Arabidopsis thaliana ABCC4 (ABC transporter C family member 4) [Q7DM58]

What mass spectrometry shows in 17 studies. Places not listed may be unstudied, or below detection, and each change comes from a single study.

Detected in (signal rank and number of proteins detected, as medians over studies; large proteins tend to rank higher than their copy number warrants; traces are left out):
  root; #1300 of 6600 (5 studies, 590 to 2400)
  shoot; #1700 of 5300 (2 studies, 680 to 2700)
  cultured cells; #2400 of 5100 (2 studies, 1600 to 3200)
  leaf; #2200 of 3700 (1 study)
  whole plant; #3500 of 7500 (2 studies, 2800 to 4100)
  cell suspension culture; #2800 of 4800 (1 study)
  seed; #3700 of 7800 (1 study)

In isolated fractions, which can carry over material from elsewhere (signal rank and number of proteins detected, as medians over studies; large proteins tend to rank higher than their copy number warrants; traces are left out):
  root, plasma membrane; #230 of 4800 (1 study)
  cultured cells, clathrin-coated vesicles; #540 of 3400 (1 study)
  leaf, membranes; #380 of 1500 (1 study)

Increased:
  pNHP1 line vs wild type [leaves of 28-day-old Arabidopsis thaliana plants]: 1.6x (n=3)
  pNHP2 line vs wild type [leaves of 28-day-old Arabidopsis thaliana plants]: 1.5x (n=3)
  light-grown vs dark-grown [Arabidopsis thaliana cell suspension cultures]: 1.7x (n=4)
  nitrogen starvation vs control with nitrogen [Arabidopsis thaliana Col-0 plants]: 7.6x (n=4)
  nitrogen starvation vs control with nitrogen, in atg5 knockout [Arabidopsis thaliana plants]: 3.8x (n=4)
  nitrogen starvation vs control with nitrogen, in atg8 nine-gene mutant [Arabidopsis thaliana plants]: 8.1x (n=4)

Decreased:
  proUBQ10::sfGFP-MfnG (OMY-producing) vs wild type [roots of 14-day-old Arabidopsis thaliana seedlings grown on MS Gelzan plates]: 2x (n=3)